Title: F56A11.5a MOSC domain-containing protein in Caenorhabditis elegans

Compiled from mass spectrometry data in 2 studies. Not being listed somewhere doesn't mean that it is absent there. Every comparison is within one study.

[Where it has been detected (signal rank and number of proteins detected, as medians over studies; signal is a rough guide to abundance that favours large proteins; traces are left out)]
• L4 larva; no. 620 of 6000 (1 study)
• whole body; no. 1500 of 5800 (2 studies, 1400 to 1600)

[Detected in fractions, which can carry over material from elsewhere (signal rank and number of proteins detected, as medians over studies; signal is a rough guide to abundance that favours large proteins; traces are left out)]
• L4 larva, mitochondria; no. 1100 of 5900 (1 study)